# RAB8A, Ras-related protein Rab-8A, Macaca fascicularis

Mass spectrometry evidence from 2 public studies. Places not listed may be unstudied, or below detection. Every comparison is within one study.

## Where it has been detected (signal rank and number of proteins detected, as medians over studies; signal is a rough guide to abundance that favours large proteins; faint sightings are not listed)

spinal cord [no. 2100 of 5200 (1 study)]
liver [no. 2200 of 4300 (1 study)]
cerebral cortex [no. 2500 of 5300 (1 study)]